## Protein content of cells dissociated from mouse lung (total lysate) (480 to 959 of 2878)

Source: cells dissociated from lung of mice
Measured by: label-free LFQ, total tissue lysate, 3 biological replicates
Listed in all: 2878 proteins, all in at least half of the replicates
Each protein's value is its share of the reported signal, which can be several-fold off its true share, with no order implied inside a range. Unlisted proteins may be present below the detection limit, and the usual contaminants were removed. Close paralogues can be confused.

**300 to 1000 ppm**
Actr2 – Actin-related protein 2
Bcap31 – B-cell receptor-associated protein 31
Capza1 – F-actin-capping protein subunit alpha-1
Cdh1 – Cadherin-1
Cpox – Oxygen-dependent coproporphyrinogen-III oxidase, mitochondrial
Epb41l2 – Band 4.1-like protein 2
Epb42 – Protein 4.2
Fam162a – Protein FAM162A
Flot1 – Flotillin-1
Gna11 – Guanine nucleotide-binding protein subunit alpha-11
H2ac12/H2aj/H2ac15/… – Histone H2A type 1-H
Itgax – Integrin alpha-X
Lgals3bp – Galectin-3-binding protein
Lipa – Lysosomal acid lipase/cholesteryl ester hydrolase
Mmut – Methylmalonyl-CoA mutase, mitochondrial
Ndufa9 – NADH dehydrogenase [ubiquinone] 1 alpha subcomplex subunit 9, mitochondrial
Ndufv2 – NADH dehydrogenase [ubiquinone] flavoprotein 2, mitochondrial
Ngp – Neutrophilic granule protein
Pdcd6ip – Programmed cell death 6-interacting protein
Plbd2 – Putative phospholipase B-like 2
Ppp1ca – Serine/threonine-protein phosphatase PP1-alpha catalytic subunit
Prx – Periaxin
Rab2a – Ras-related protein Rab-2A
Rpl15 – Large ribosomal subunit protein eL15
Stt3a – Dolichyl-diphosphooligosaccharide--protein glycosyltransferase subunit STT3A
Tor1aip1 – Torsin-1A-interacting protein 1
Tuba4a – Tubulin alpha-4A chain
Vwf – von Willebrand factor

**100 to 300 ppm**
Acad8 – Isobutyryl-CoA dehydrogenase, mitochondrial
Acadsb – Short/branched chain specific acyl-CoA dehydrogenase, mitochondrial
Acly – ATP-citrate synthase
Aco1 – Cytoplasmic aconitate hydratase
Acot13 – Acyl-coenzyme A thioesterase 13
Acp6 – Lysophosphatidic acid phosphatase type 6
Acsl5 – Long-chain-fatty-acid--CoA ligase 5
Adam10 – Disintegrin and metalloproteinase domain-containing protein 10
Adgre5 – Adhesion G protein-coupled receptor E5
Adgrf5 – Adhesion G protein-coupled receptor F5
Adk – Adenosine kinase
Adpgk – ADP-dependent glucokinase
Agk – Acylglycerol kinase, mitochondrial
Agps – Alkyldihydroxyacetonephosphate synthase, peroxisomal
Ahcy – Adenosylhomocysteinase
Akap5 – A-kinase anchor protein 5
Akr1a1 – Aldo-keto reductase family 1 member A1
Akr7a2 – Aflatoxin B1 aldehyde reductase member 2
Aldh18a1 – Delta-1-pyrroline-5-carboxylate synthase
Aldh3b1 – Aldehyde dehydrogenase family 3 member B1
Aldh7a1 – Alpha-aminoadipic semialdehyde dehydrogenase
Ano6 – Anoctamin-6
Anp32a – Acidic leucine-rich nuclear phosphoprotein 32 family member A
Ap1b1 – AP-1 complex subunit beta-1
Apeh – Acylamino-acid-releasing enzyme
Apoc3 – Apolipoprotein C-III
Apool – MICOS complex subunit Mic27
Aqp1 – Aquaporin-1
Arf3/Arf1/Arf2 – ADP-ribosylation factor 3
Arhgap1 – Rho GTPase-activating protein 1
Arhgap45 – Rho GTPase-activating protein 45
Arhgef1 – Rho guanine nucleotide exchange factor 1
Arl6ip5 – PRA1 family protein 3
Arl8a – ADP-ribosylation factor-like protein 8A
Arpc3 – Actin-related protein 2/3 complex subunit 3
Arpc4 – Actin-related protein 2/3 complex subunit 4
Arpc5 – Actin-related protein 2/3 complex subunit 5
Atl3 – Atlastin-3
Atp1b3 – Sodium/potassium-transporting ATPase subunit beta-3
Atp5f1e – ATP synthase F(1) complex subunit epsilon, mitochondrial
Atp5if1 – ATPase inhibitor, mitochondrial
Atp6v1e1 – V-type proton ATPase subunit E 1
Blmh – Bleomycin hydrolase
Bloc1s5 – Biogenesis of lysosome-related organelles complex 1 subunit 5
Blvra – Biliverdin reductase A
C1qbp – Complement component 1 Q subcomponent-binding protein, mitochondrial
C3 – Complement C3
Ca1 – Carbonic anhydrase 1
Cadm1 – Cell adhesion molecule 1
Calcrl – Calcitonin gene-related peptide type 1 receptor
Calu – Calumenin
Camp – Cathelicidin antimicrobial peptide
Capn1 – Calpain-1 catalytic subunit
Capn2 – Calpain-2 catalytic subunit
Capns1 – Calpain small subunit 1
Cbr1 – Carbonyl reductase [NADPH] 1
Ccdc47 – PAT complex subunit CCDC47
Cct2 – T-complex protein 1 subunit beta
Cct4 – T-complex protein 1 subunit delta
Cct5 – T-complex protein 1 subunit epsilon
Cct6a – T-complex protein 1 subunit zeta
Cct7 – T-complex protein 1 subunit eta
Cct8 – T-complex protein 1 subunit theta
Cd200 – OX-2 membrane glycoprotein
Cd34 – Hematopoietic progenitor cell antigen CD34
Cd93 – Complement component C1q receptor
Cdipt – CDP-diacylglycerol--inositol 3-phosphatidyltransferase
Chia – Acidic mammalian chitinase
Ckap4 – Cytoskeleton-associated protein 4
Cldn18 – Claudin-18
Clic4 – Chloride intracellular channel protein 4
Clic5 – Chloride intracellular channel protein 5
Clpp – ATP-dependent Clp protease proteolytic subunit, mitochondrial
Cmpk1 – UMP-CMP kinase
Cnbp – CCHC-type zinc finger nucleic acid binding protein
Cnpy2 – Protein canopy homolog 2
Copa – Coatomer subunit alpha
Copb2 – Coatomer subunit beta'
Coro1b – Coronin-1B
Cox6b1 – Cytochrome c oxidase subunit 6B1
Cox6c – Cytochrome c oxidase subunit 6C
Cpne1 – Copine-1
Cpne3 – Copine-3
Cpt1a – Carnitine O-palmitoyltransferase 1, liver isoform
Csrp1 – Cysteine and glycine-rich protein 1
Ctbs – Di-N-acetylchitobiase
Cybc1 – Cytochrome b-245 chaperone 1
Cycs – Cytochrome c, somatic
Cyrib – CYFIP-related Rac1 interactor B
Dars1 – Aspartate--tRNA ligase, cytoplasmic
Dbnl – Drebrin-like protein
Dbt – Lipoamide acyltransferase component of branched-chain alpha-keto acid dehydrogenase complex, mitochondrial
Ddb1 – DNA damage-binding protein 1
Dguok – Deoxyguanosine kinase, mitochondrial
Dhrs4 – Dehydrogenase/reductase SDR family member 4
Diaph1 – Protein diaphanous homolog 1
Dlg1 – Disks large homolog 1
Dnajc3 – DnaJ homolog subfamily C member 3
Dnm2 – Dynamin-2
Dnpep – Aspartyl aminopeptidase
Dpm1 – Dolichol-phosphate mannosyltransferase subunit 1
Dpp3 – Dipeptidyl peptidase 3
Dync1h1 – Cytoplasmic dynein 1 heavy chain 1
Dynll2 – Dynein light chain 2, cytoplasmic
Ear1 – Eosinophil cationic protein 1
Ech1 – Delta(3,5)-Delta(2,4)-dienoyl-CoA isomerase, mitochondrial
Eef1g – Elongation factor 1-gamma
Ehd2 – EH domain-containing protein 2
Eif3a – Eukaryotic translation initiation factor 3 subunit A
Eif3b – Eukaryotic translation initiation factor 3 subunit B
Eif4a3 – Eukaryotic initiation factor 4A-III
Entpd1 – Ectonucleoside triphosphate diphosphohydrolase 1
Epb41 – Protein 4.1
Epcam – Epithelial cell adhesion molecule
Erap1 – Endoplasmic reticulum aminopeptidase 1
Erlin2 – Erlin-2
Esyt2 – Extended synaptotagmin-2
Ethe1 – Persulfide dioxygenase ETHE1, mitochondrial
F13a1 – Coagulation factor XIII A chain
Fabp1 – Fatty acid-binding protein, liver
Fasn – Fatty acid synthase
Fermt2 – Fermitin family homolog 2
Fis1 – Mitochondrial fission 1 protein
Fkbp1a – Peptidyl-prolyl cis-trans isomerase FKBP1A
Fkbp2 – Peptidyl-prolyl cis-trans isomerase FKBP2
Fkbp4 – Peptidyl-prolyl cis-trans isomerase FKBP4
Gdi1 – Rab GDP dissociation inhibitor alpha
Get3 – ATPase GET3
Gfm1 – Elongation factor G, mitochondrial
Glb1 – Beta-galactosidase
Glod4 – Glyoxalase domain-containing protein 4
Glrx5 – Glutaredoxin-related protein 5, mitochondrial
Gls – Glutaminase kidney isoform, mitochondrial
Gnai3 – Guanine nucleotide-binding protein G(i) subunit alpha-3
Gnas/Gnal – Guanine nucleotide-binding protein G(s) subunit alpha isoforms XLas
Gns – N-acetylglucosamine-6-sulfatase
Gp1ba – Platelet glycoprotein Ib alpha chain
Gp1bb – Platelet glycoprotein Ib beta chain
Gp9 – Platelet glycoprotein IX
Gpx4 – Phospholipid hydroperoxide glutathione peroxidase GPX4
Grb2 – Growth factor receptor-bound protein 2
Grn – Progranulin
Grpel1 – GrpE protein homolog 1, mitochondrial
Gyg1 – Glycogenin-1
H2-Aa – H-2 class II histocompatibility antigen, A-U alpha chain
H4c1 – Histone H4
H6pd – GDH/6PGL endoplasmic bifunctional protein
Hcls1 – Hematopoietic lineage cell-specific protein
Hexb – Beta-hexosaminidase subunit beta
Hint1 – Adenosine 5'-monophosphoramidase HINT1
Hint2 – Adenosine 5'-monophosphoramidase HINT2
Hist1h2bp/H2bc12/H2bc4/… – Histone H2B type 1-P
Hmgcl – Hydroxymethylglutaryl-CoA lyase, mitochondrial
Hmgcs2 – Hydroxymethylglutaryl-CoA synthase, mitochondrial
Hmox2 – Heme oxygenase 2
Hnrnpa1 – Heterogeneous nuclear ribonucleoprotein A1
Hnrnpab – Heterogeneous nuclear ribonucleoprotein A/B
Hnrnpc – Heterogeneous nuclear ribonucleoproteins C1/C2
Hnrnph1 – Heterogeneous nuclear ribonucleoprotein H
Hnrnpl – Heterogeneous nuclear ribonucleoprotein L
Hnrnpul2 – Heterogeneous nuclear ribonucleoprotein U-like protein 2
Hpcal1 – Hippocalcin-like protein 1
Hprt1 – Hypoxanthine-guanine phosphoribosyltransferase
Hras – GTPase HRas
Hsd17b10 – 3-hydroxyacyl-CoA dehydrogenase type-2
Hsd17b11 – Estradiol 17-beta-dehydrogenase 11
Hspa12b – Heat shock 70 kDa protein 12B
Hspb1 – Heat shock protein beta-1
Icam2 – Intercellular adhesion molecule 2
Impa1 – Inositol monophosphatase 1
Isoc2a – Isochorismatase domain-containing protein 2A
Itgal – Integrin alpha-L
Itgam – Integrin alpha-M
Itgb6 – Integrin beta-6
Kgd4 – Alpha-ketoglutarate dehydrogenase component 4
Khsrp – Far upstream element-binding protein 2
Kpnb1 – Importin subunit beta-1
Krt18 – Keratin, type I cytoskeletal 18
Kyat3 – Kynurenine--oxoglutarate transaminase 3
Lamp3 – Lysosome-associated membrane glycoprotein 3
Lasp1 – LIM and SH3 domain protein 1
Letm1 – Mitochondrial proton/calcium exchanger protein
Lin7c – Protein lin-7 homolog C
Lman1 – Protein ERGIC-53
Lman2 – Vesicular integral-membrane protein VIP36
Lmna – Prelamin-A/C
Lmnb1 – Lamin-B1
Lnpep – Leucyl-cystinyl aminopeptidase
Lpcat1 – Lysophosphatidylcholine acyltransferase 1
Lrpap1 – Alpha-2-macroglobulin receptor-associated protein
Lrpprc – Leucine-rich PPR motif-containing protein, mitochondrial
Lsp1 – Lymphocyte-specific protein 1
Ltf – Lactotransferrin
Lyn – Tyrosine-protein kinase Lyn
M6pr – Cation-dependent mannose-6-phosphate receptor
Macrod1 – ADP-ribose glycohydrolase MACROD1
Man2b1 – Lysosomal alpha-mannosidase
Man2b2 – Epididymis-specific alpha-mannosidase
Mapk3 – Mitogen-activated protein kinase 3
Mapre1 – Microtubule-associated protein RP/EB family member 1
Mcam – Cell surface glycoprotein MUC18
Mif – Macrophage migration inhibitory factor
Mlec – Malectin
Mogs – Mannosyl-oligosaccharide glucosidase
Mpig6b – Megakaryocyte and platelet inhibitory receptor G6b
Mri1 – Methylthioribose-1-phosphate isomerase
Mrps23 – Small ribosomal subunit protein mS23
Msra – Mitochondrial peptide methionine sulfoxide reductase
Mtarc2 – Mitochondrial amidoxime reducing component 2
Mtch2 – Mitochondrial carrier homolog 2
Mthfd1 – C-1-tetrahydrofolate synthase, cytoplasmic
Mthfd1l – Monofunctional C1-tetrahydrofolate synthase, mitochondrial
Mtpn – Myotrophin
Mvp – Major vault protein
Myh11 – Myosin-11
Myl9 – Myosin regulatory light polypeptide 9
Myo1c – Unconventional myosin-Ic
Naaa – N-acylethanolamine-hydrolyzing acid amidase
Nap1l1 – Nucleosome assembly protein 1-like 1
Nap1l4 – Nucleosome assembly protein 1-like 4
Napa – Alpha-soluble NSF attachment protein
Ncl – Nucleolin
Ndufa13 – NADH dehydrogenase [ubiquinone] 1 alpha subcomplex subunit 13
Ndufa5 – NADH dehydrogenase [ubiquinone] 1 alpha subcomplex subunit 5
Ndufa6 – NADH dehydrogenase [ubiquinone] 1 alpha subcomplex subunit 6
Ndufa7 – NADH dehydrogenase [ubiquinone] 1 alpha subcomplex subunit 7
Ndufb10 – NADH dehydrogenase [ubiquinone] 1 beta subcomplex subunit 10
Ndufb4 – NADH dehydrogenase [ubiquinone] 1 beta subcomplex subunit 4
Ndufb5 – NADH dehydrogenase [ubiquinone] 1 beta subcomplex subunit 5, mitochondrial
Ndufb6 – NADH dehydrogenase [ubiquinone] 1 beta subcomplex subunit 6
Ndufb7 – NADH dehydrogenase [ubiquinone] 1 beta subcomplex subunit 7
Ndufs4 – NADH dehydrogenase [ubiquinone] iron-sulfur protein 4, mitochondrial
Ndufs5 – NADH dehydrogenase [ubiquinone] iron-sulfur protein 5
Ndufs8 – NADH dehydrogenase [ubiquinone] iron-sulfur protein 8, mitochondrial
Nfs1 – Cysteine desulfurase
Nherf1 – Na(+)/H(+) exchange regulatory cofactor NHE-RF1
Niban1 – Protein Niban 1
Nipsnap1 – Protein NipSnap homolog 1
Nipsnap3b – Protein NipSnap homolog 3B
Nme1 – Nucleoside diphosphate kinase A
Nt5e – 5'-nucleotidase
Nucb1 – Nucleobindin-1
Nucb2 – Nucleobindin-2
Numa1 – Nuclear mitotic apparatus protein 1
Ociad1 – OCIA domain-containing protein 1
Opa1 – Dynamin-like GTPase OPA1, mitochondrial
Ostf1 – Osteoclast-stimulating factor 1
Oxsm – 3-oxoacyl-[acyl-carrier-protein] synthase, mitochondrial
Pa2g4 – Proliferation-associated protein 2G4
Pafah1b1 – Platelet-activating factor acetylhydrolase IB subunit beta
Pak2 – Serine/threonine-protein kinase PAK 2
Park7 – Parkinson disease protein 7 homolog
Pcbp2 – Poly(rC)-binding protein 2
Pdhx – Pyruvate dehydrogenase protein X component, mitochondrial
Pdk3 – [Pyruvate dehydrogenase (acetyl-transferring)] kinase isozyme 3, mitochondrial
Pebp1 – Phosphatidylethanolamine-binding protein 1
Pf4 – Platelet factor 4
Pgls – 6-phosphogluconolactonase
Pgm2 – Phosphopentomutase
Phgdh – D-3-phosphoglycerate dehydrogenase
Pitpna – Phosphatidylinositol transfer protein alpha isoform
Pitrm1 – Presequence protease, mitochondrial
Plcg2 – 1-phosphatidylinositol 4,5-bisphosphate phosphodiesterase gamma-2
Plin3 – Perilipin-3
Plp2 – Proteolipid protein 2
Plpp1 – Phospholipid phosphatase 1
Plvap – Plasmalemma vesicle-associated protein
Plxnb2 – Plexin-B2
Pmpca – Mitochondrial-processing peptidase subunit alpha
Pmpcb – Mitochondrial-processing peptidase subunit beta
Ppib – Peptidyl-prolyl cis-trans isomerase B
Ppp2ca – Serine/threonine-protein phosphatase 2A catalytic subunit alpha isoform
Ppp2r1a – Serine/threonine-protein phosphatase 2A 65 kDa regulatory subunit A alpha isoform
Ppt1 – Palmitoyl-protein thioesterase 1
Prep – Prolyl endopeptidase
Prkar2b – cAMP-dependent protein kinase type II-beta regulatory subunit
Prkca – Protein kinase C alpha type
Prkcb – Protein kinase C beta type
Prkcd – Protein kinase C delta type
Prxl2a – Peroxiredoxin-like 2A
Psma2 – Proteasome subunit alpha type-2
Psma4 – Proteasome subunit alpha type-4
Psma5 – Proteasome subunit alpha type-5
Psma6 – Proteasome subunit alpha type-6
Psmb1 – Proteasome subunit beta type-1
Psmb2 – Proteasome subunit beta type-2
Psmb3 – Proteasome subunit beta type-3
Psmb4 – Proteasome subunit beta type-4
Psmb5 – Proteasome subunit beta type-5
Psmb7 – Proteasome subunit beta type-7
Psmb8 – Proteasome subunit beta type-8
Psmc1 – 26S proteasome regulatory subunit 4
Psmc4 – 26S proteasome regulatory subunit 6B
Psmd13 – 26S proteasome non-ATPase regulatory subunit 13
Psmd2 – 26S proteasome non-ATPase regulatory subunit 2
Psmd3 – 26S proteasome non-ATPase regulatory subunit 3
Psme2 – Proteasome activator complex subunit 2
Ptbp1 – Polypyrimidine tract-binding protein 1
Ptges3 – Prostaglandin E synthase 3
Ptgfrn – Prostaglandin F2 receptor negative regulator
Ptgis – Prostacyclin synthase
Ptgr3 – Prostaglandin reductase-3
Ptma – Prothymosin alpha
Ptms – Parathymosin
Ptpn11 – Tyrosine-protein phosphatase non-receptor type 11
Ptrh2 – Peptidyl-tRNA hydrolase 2, mitochondrial
Pygb – Glycogen phosphorylase, brain form
Qdpr – Dihydropteridine reductase
Rab10 – Ras-related protein Rab-10
Rab1a – Ras-related protein Rab-1A
Rab21 – Ras-related protein Rab-21
Rab5c – Ras-related protein Rab-5C
Rac2 – Ras-related C3 botulinum toxin substrate 2
Rala – Ras-related protein Ral-A
Ramp2 – Receptor activity-modifying protein 2
Ranbp1 – Ran-specific GTPase-activating protein
Rap1a – Ras-related protein Rap-1A
Rap2a – Ras-related protein Rap-2a
Rbmxl1 – RNA binding motif protein, X-linked-like-1
Reep5 – Receptor expression-enhancing protein 5
Rida – 2-iminobutanoate/2-iminopropanoate deaminase
Rnpep – Aminopeptidase B
Rpl10/Rpl10l – Large ribosomal subunit protein uL16
Rpl10a – Large ribosomal subunit protein uL1
Rpl12 – Large ribosomal subunit protein uL11
Rpl13 – Large ribosomal subunit protein eL13
Rpl14 – Large ribosomal subunit protein eL14
Rpl17 – Large ribosomal subunit protein uL22
Rpl18 – Large ribosomal subunit protein eL18
Rpl18a – Large ribosomal subunit protein eL20
Rpl19 – Large ribosomal subunit protein eL19
Rpl21 – Large ribosomal subunit protein eL21
Rpl22 – Large ribosomal subunit protein eL22
Rpl23 – Large ribosomal subunit protein uL14
Rpl26 – Large ribosomal subunit protein uL24
Rpl27 – Large ribosomal subunit protein eL27
Rpl27a – Large ribosomal subunit protein uL15
Rpl3 – Large ribosomal subunit protein uL3
Rpl30 – Large ribosomal subunit protein eL30
Rpl32 – Large ribosomal subunit protein eL32
Rpl5 – Large ribosomal subunit protein uL18
Rpl6 – Large ribosomal subunit protein eL6
Rpl8 – Large ribosomal subunit protein uL2
Rplp0 – Large ribosomal subunit protein uL10
Rplp2 – Large ribosomal subunit protein P2
Rps10 – Small ribosomal subunit protein eS10
Rps11 – Small ribosomal subunit protein uS17
Rps12 – Small ribosomal subunit protein eS12
Rps13 – Small ribosomal subunit protein uS15
Rps15a – Small ribosomal subunit protein uS8
Rps16 – Small ribosomal subunit protein uS9
Rps17 – Small ribosomal subunit protein eS17
Rps18 – Small ribosomal subunit protein uS13
Rps19 – Small ribosomal subunit protein eS19
Rps2 – Small ribosomal subunit protein uS5
Rps20 – Small ribosomal subunit protein uS10
Rps4x – Small ribosomal subunit protein eS4
Rps5 – Small ribosomal subunit protein uS7
Rps6 – Small ribosomal subunit protein eS6
Rps7 – Small ribosomal subunit protein eS7
Rps8 – Small ribosomal subunit protein eS8
Rps9 – Small ribosomal subunit protein uS4
Rsu1 – Ras suppressor protein 1
Rtn3 – Reticulon-3
Samm50 – Sorting and assembly machinery component 50 homolog
Scamp2 – Secretory carrier-associated membrane protein 2
Sdhc – Succinate dehydrogenase cytochrome b560 subunit, mitochondrial
Sec22b – Vesicle-trafficking protein SEC22b
Selp – P-selectin
Septin1 – Septin-1
Septin2 – Septin-2
Septin7 – Septin-7
Serpinb6 – Serpin B6
Serpinh1 – Serpin H1
Sftpc – Surfactant protein C
Sfxn1 – Sideroflexin-1
Sh3bgrl – Adapter Sh3bgrl
Sh3bgrl3 – SH3 domain-binding glutamic acid-rich-like protein 3
Shmt2 – Serine hydroxymethyltransferase, mitochondrial
Slc25a1 – Tricarboxylate transport protein, mitochondrial
Slc25a13 – Electrogenic aspartate/glutamate antiporter SLC25A13, mitochondrial
Slc25a20 – Mitochondrial carnitine/acylcarnitine carrier protein
Slc3a2 – Amino acid transporter heavy chain SLC3A2
Slco2a1 – Solute carrier organic anion transporter family member 2A1
Snap23 – Synaptosomal-associated protein 23
Snca – Alpha-synuclein
Snd1 – Staphylococcal nuclease domain-containing protein 1
Snx1 – Sorting nexin-1
Snx2 – Sorting nexin-2
Snx3 – Sorting nexin-3
Snx5 – Sorting nexin-5
Sorbs3 – Vinexin
Sort1 – Sortilin
Sparc – SPARC
Spcs2 – Signal peptidase complex subunit 2
Sri – Sorcin
Ssr4 – Translocon-associated protein subunit delta
St13 – Hsc70-interacting protein
Stk4 – Serine/threonine-protein kinase 4
Sts – Steryl-sulfatase
Stx7 – Syntaxin-7
Stxbp2 – Syntaxin-binding protein 2
Stxbp3 – Syntaxin-binding protein 3
Sumo2 – Small ubiquitin-related modifier 2
Sun2 – SUN domain-containing protein 2
Syk – Tyrosine-protein kinase SYK
Syncrip – Heterogeneous nuclear ribonucleoprotein Q
Sypl1 – Synaptophysin-like protein 1
Tacstd2 – Tumor-associated calcium signal transducer 2
Tapbp – Tapasin
Tardbp – TAR DNA-binding protein 43
Tcp1 – T-complex protein 1 subunit alpha
Tgm2 – Protein-glutamine gamma-glutamyltransferase 2
Thbs1 – Thrombospondin-1
Timm44 – Mitochondrial import inner membrane translocase subunit TIM44
Timm50 – Mitochondrial import inner membrane translocase subunit TIM50
Timm8a1 – Mitochondrial import inner membrane translocase subunit Tim8 A
Timm9 – Mitochondrial import inner membrane translocase subunit Tim9
Timp3 – Metalloproteinase inhibitor 3
Tmed2 – Transmembrane emp24 domain-containing protein 2
Tmed9 – Transmembrane emp24 domain-containing protein 9
Tmem109 – Voltage-gated monoatomic cation channel TMEM109
Tmem43 – Transmembrane protein 43
Tmpo – Lamina-associated polypeptide 2, isoforms alpha/zeta
Tmx1 – Thioredoxin-related transmembrane protein 1
Tomm70 – Mitochondrial import receptor subunit TOM70
Tpd52 – Tumor protein D52
Tpm1 – Tropomyosin alpha-1 chain
Tpt1 – Translationally-controlled tumor protein
Trim28 – Transcription intermediary factor 1-beta
Tspan9 – Tetraspanin-9
Tuba1c – Tubulin alpha-1C chain
Tubb5 – Tubulin beta-5 chain
Twf2 – Twinfilin-2
Txndc12 – Thioredoxin domain-containing protein 12
Ube2l3 – Ubiquitin-conjugating enzyme E2 L3
Ube2n – Ubiquitin-conjugating enzyme E2 N
Ubqln1 – Ubiquilin-1
Uqcr10 – Cytochrome b-c1 complex subunit 9
Vamp3 – Vesicle-associated membrane protein 3
Vamp8 – Vesicle-associated membrane protein 8
Vapa – Vesicle-associated membrane protein-associated protein A
Vasp – Vasodilator-stimulated phosphoprotein
Vav1 – Proto-oncogene vav
Vps26a – Vacuolar protein sorting-associated protein 26A
Vps29 – Vacuolar protein sorting-associated protein 29
Vps35 – Vacuolar protein sorting-associated protein 35
Vwa5a – von Willebrand factor A domain-containing protein 5A
Wars1 – Tryptophan--tRNA ligase, cytoplasmic
Ywhag – 14-3-3 protein gamma
Ywhaq – 14-3-3 protein theta
Zmpste24 – CAAX prenyl protease 1 homolog